## Macaca fascicularis WD repeat domain 77 (WDR77)

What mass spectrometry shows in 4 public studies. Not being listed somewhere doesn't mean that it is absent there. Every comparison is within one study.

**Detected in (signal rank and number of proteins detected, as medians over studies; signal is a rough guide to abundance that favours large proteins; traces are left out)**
sperm | no. 1000 of 1500 (1 study)
liver | no. 2200 of 4300 (1 study)
cerebral cortex | no. 2700 of 5300 (1 study)
spinal cord | no. 2800 of 5200 (1 study)

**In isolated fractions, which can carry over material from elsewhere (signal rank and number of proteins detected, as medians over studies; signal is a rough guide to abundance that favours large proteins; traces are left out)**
cerebral cortex, synaptosomes | no. 1700 of 7900 (1 study)